# DNA mismatch repair protein Mlh1 (Mlh1), Mus musculus [Q9JK91]

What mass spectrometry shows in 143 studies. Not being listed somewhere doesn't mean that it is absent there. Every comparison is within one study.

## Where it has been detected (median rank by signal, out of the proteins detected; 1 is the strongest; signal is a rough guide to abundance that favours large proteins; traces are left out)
- pancreatic epithelial cells; #520 of 5400 (1 study)
- NSC-34 cells; #1200 of 6300 (1 study)
- N9 microglia; #1200 of 6300 (1 study)
- naive CD4+ T cells; #1300 of 4500 (1 study)
- lymph node T cells; #1900 of 7000 (1 study)
- activated CD4+ T cells; #1700 of 4600 (2 studies, 1600 to 1800)
- embryo; #1900 of 5400 (2 studies, 1800 to 2000)
- blood progenitor cells; #2300 of 8300 (1 study)
- γδT17 cells; #2000 of 6100 (1 study)
- activated splenocytes; #1900 of 5000 (1 study)
- anterior presomitic mesoderm; #2300 of 7500 (1 study)
- posterior presomitic mesoderm; #2300 of 7400 (1 study)
- somites; #2300 of 7500 (1 study)
- B16-F10 cells; #2400 of 7400 (1 study)
- cortical astrocytes; #2300 of 6500 (1 study)
- Th2 cells; #2600 of 7200 (2 studies, 2300 to 2900)
- LLC cells; #2300 of 5500 (1 study)
- head; #2500 of 5800 (1 study)
- embryo head; #2900 of 7400 (1 study)
- mini-oocytes; #2700 of 6000 (1 study)
- activated B cells; #3100 of 7800 (2 studies, 2900 to 3300)
- induced regulatory T cells; #2200 of 3800 (1 study)
- T cells; #3000 of 6800 (2 studies, 2800 to 3200)
- Th17 cells; #2900 of 6000 (1 study)
- MutuDC cells; #3100 of 6400 (1 study)
- muscle stem cells; #2900 of 5900 (2 studies, 1500 to 4400)
- CD4+ T cells; #3200 of 7100 (6 studies, 2500 to 3900)
- cytotoxic T cells; #3100 of 6600 (5 studies, 2900 to 3700)
- CD8+ T cells; #3200 of 6800 (9 studies, middle half 2800 to 3600)
- full-grown oocytes; #2600 of 4200 (1 study)
- naive CD8+ T cells; #2700 of 4700 (2 studies, 2700 to 2800)
- retinal progenitor cells; #2800 of 4700 (1 study)
- immortalized bone marrow-derived macrophages; #3100 of 5700 (2 studies, 2600 to 3700)
- spermatogonia; #3200 of 5900 (2 studies, 2700 to 3700)
- mIMCD3 cells; #3100 of 5400 (1 study)
- gastruloids; #3000 of 5000 (1 study)
- B cells; #3400 of 6800 (2 studies, 2700 to 4100)
- lung adenocarcinoma cells; #3100 of 5500 (1 study)
- IMG microglial cells; #3700 of 7700 (2 studies, 3200 to 4200)
- embryonic stem cells; #3100 of 5500 (18 studies, middle half 2900 to 3300)
- blood myeloid cells; #3300 of 6000 (1 study)
- bone marrow pro/pre-B cells; #2800 of 4200 (1 study)
- retina; #3700 of 7300 (1 study)
- testis; #4200 of 9600 (2 studies, 2700 to 5800)
- hepatoma cells; #4100 of 8600 (1 study)
- Hepa 1-6 cells; #3900 of 7800 (1 study)
- B16 cells; #3400 of 5600 (1 study)
- embryonic cerebral cortex; #3500 of 6200 (2 studies, 3400 to 3700)
- hematopoietic progenitor cells; #3700 of 6600 (1 study)
- late 2-cell embryo; #3300 of 5200 (2 studies, 3100 to 3500)
- Ba/F3 cells; #3400 of 5300 (2 studies, 3100 to 3600)
- bone marrow; #3700 of 6200 (1 study)
- AML cells; #3500 of 5600 (1 study)
- spermatocytes; #4000 of 7000 (1 study)
- bone marrow-derived macrophages; #4200 of 7800 (1 study)
- ML-1 cells; #4000 of 7000 (1 study)
- neocortex; #3400 of 5100 (1 study)
- colon epithelial cells; #3800 of 6200 (2 studies, 3200 to 4400)
- cancer-associated fibroblasts; #3600 of 5500 (1 study)
- spinal cord stem cell cultures; #4300 of 7700 (1 study)
- MH22a cells; #3900 of 6300 (1 study)
- CGR8 cells; #3800 of 6000 (1 study)
- RAW264.7 cells; #3900 of 6200 (1 study)
- ovary; #4400 of 7900 (1 study)
- BMA3.1A7 cells; #3800 of 5500 (1 study)
- embryonic fibroblasts; #4200 of 6800 (7 studies, 3200 to 6300)
- colon; #5000 of 8800 (1 study)
- spleen; #4700 of 7800 (2 studies, 4100 to 5300)
- BV-2 cells; #4200 of 6200 (3 studies, 3000 to 4700)
- cardiac outflow tract; #4300 of 6200 (1 study)
- E0771 cells; #4200 of 6000 (1 study)
- thymus; #4900 of 8000 (1 study)
- bone marrow inflammatory monocytes; #4500 of 6700 (1 study)
- NIH-3T3 cells; #4600 of 6800 (1 study)
- Neuro-2a cells; #4800 of 7200 (2 studies, 4500 to 5000)
- pluripotent stem cells; #4800 of 7000 (1 study)
- podocytes; #5000 of 7400 (1 study)
- liver; #5400 of 8600 (5 studies, 4400 to 6700)
- MIN6 cells; #5600 of 8300 (1 study)
- lung; #6400 of 9700 (1 study)
- glomeruli; #6700 of 9700 (1 study)

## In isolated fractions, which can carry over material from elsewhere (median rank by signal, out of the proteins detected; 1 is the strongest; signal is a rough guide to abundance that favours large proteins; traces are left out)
- embryonic stem cells, chromatin; #1500 of 7900 (1 study)
- bone marrow, cytoplasm; #2100 of 7300 (1 study)

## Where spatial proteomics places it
- cytoplasm; liver

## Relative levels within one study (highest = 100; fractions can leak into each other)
- fractions of neural stem cells: cytosol 100, whole 85, nucleus 46

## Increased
- primary B cells from mouse lymph nodes, activated in culture; LPS + IL-4 stimulation vs naive: 2.8-fold (n=3)
- primary B cells from mouse lymph nodes; activated vs naive: 2.3-fold (n=3)
- CD19+ B cells sorted from lymph nodes of adult C57BL/6 mice; LPS and IL-4 (24 h) vs naive: 2-fold (n=3)
- B cells purified from lymph nodes of adult C57BL/6 mice; anti-CD40 + IL-4 (40 h) vs naive: 2.5-fold (n=3)
- B cells purified from lymph nodes of adult C57BL/6 mice; anti-IgM (40 h) vs naive: 2.5-fold (n=3)
- B cells purified from lymph nodes of adult C57BL/6 mice; anti-IgM + anti-CD40 (40 h) vs naive: 2.7-fold (n=3)
- B cells purified from lymph nodes of adult C57BL/6 mice; anti-IgM + anti-CD40 + IL-4 (40 h) vs naive: 2.9-fold (n=3)
- B cells purified from lymph nodes of adult C57BL/6 mice; anti-IgM + IL-4 (40 h) vs naive: 2.8-fold (n=3)
- CD8+ T cells from wild-type mice; CD3/CD28 stimulation for 48 h vs not stimulated, Foxk1 knockout: 1.6-fold (n=4)
- decellularized extracellular matrix of colon from mice; DSS colitis day 10 vs healthy: 2.1-fold (n=5)
- decellularized extracellular matrix of colon from mice; DSS colitis day 80 vs healthy: 1.5-fold (n=5)
- mouse embryonic fibroblasts and early iPSC colonies during reprogramming with Yamanaka factors; day 3 vs day 0 of reprogramming, wild-type: 2.2-fold (n=3)
- intestinal epithelial cells isolated from the colon of mice; wild-type Citrobacter rodentium infection vs uninfected: 1.4-fold (n=2)
- mouse kidney medullary (KM) cells; ethanol vs untreated, in wild-type cells: quantified only in WT EtOH (n=3)

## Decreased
- subcellular fractions of mouse Ba/F3 cells expressing FLT3-ITD in the juxtamembrane domain; midostaurin (100 nM, 24 h) vs untreated: 2.4-fold (n=3)
- cytoplasmic fraction of bone marrow cells from INR leukemic mice co-cultured with bone marrow endothelial cells; Compound 27 Elovl1 inhibitor (5 days) vs vehicle: 1.6-fold (n=3)
- membrane fraction of bone marrow cells from INR leukemic mice co-cultured with bone marrow endothelial cells; Compound 27 Elovl1 inhibitor (7 days) vs vehicle: 1.8-fold (n=3)
- mouse E14Tg2a embryonic stem cells; epiblast-like stem cells (72 h) vs 2iL ground state: quantified only in 2iL ground state (n=3)
- mouse E14Tg2a embryonic stem cells; 2iL to serum/LIF for 1 day vs 2iL: quantified only in 2iL ground state (n=3)
- mouse E14Tg2a embryonic stem cells; 2iL to serum/LIF for 3 days vs 2iL: quantified only in 2iL ground state (n=3)
- neutrophils differentiated from mouse Hoxb8 cells for 4 days vs mouse Hoxb8 cell-derived progenitors, before differentiation; day 4 neutrophils vs day 0 progenitors, control cells: 1.8-fold (n=3)
- J774.2 mouse macrophage cells; Mycobacterium tuberculosis infection (MOI 5, 24 h) vs uninfected: 2-fold (n=3)
- cultured primary mouse mast cells; IL-4 vs untreated: 1.7-fold (n=4)
- cultured primary mouse mast cells; IgE and IL-4 vs untreated: 1.8-fold (n=4)
- cultured primary mouse mast cells; IgE and IL-33 vs untreated: 1.7-fold (n=4)
- cultured primary mouse mast cells; IL-4 and IL-33 vs untreated: 1.7-fold (n=4)
- cultured primary mouse mast cells; IgE, IL-4 and IL-33 vs untreated: 1.7-fold (n=4)
- mouse embryonic fibroblast (MEF) cells; osmotic stress (sucrose 450 mosm/L, 24 h) vs control medium, both Bpgm knockdown: 2.9-fold (n=5)
- neocortex lysate of CD-1 mice; E15.5 vs E14: 1.8-fold (n=3)
- RAW264.7-Dox-Cas9 mouse macrophage cells with Cas9 induced by doxycycline; LPS vs untreated, in ROSA control knockout cells: 1.5-fold (n=3)
- sorted male germ cells from mouse testis; early pachytene vs zygotene spermatocytes: 1.5-fold (n=3)
- sorted male germ cells from mouse testis; early diplotene vs late pachytene spermatocytes: 1.8-fold (n=3)
- spleen of C57BL/6J mice; 4 weeks vs 1 week of age: 1.6-fold (n=10)

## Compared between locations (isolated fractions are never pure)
- mouse neural stem cells; nucleus vs whole cell input: 1.8-fold lower (n=4)
- mouse neural stem cells; nucleus vs cytosol: 2.1-fold lower (n=4)

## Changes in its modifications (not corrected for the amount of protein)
- S422 phosphorylation (Q9JK91): Erk1-knockout, Erk2-null mouse embryonic stem cells expressing analogue-sensitive Erk2 Q103A and inducible cRAF-ErT2; 4OHT induction of cRAF-ErT2 (2 h) vs non-induced, both with DMSO: 1.5-fold lower (n=3)
- S481 phosphorylation (Q9JK91): 3T3-L1 adipocytes differentiated in culture from fibroblasts; insulin stimulation vs no insulin, both untreated: 1.7-fold higher (n=4)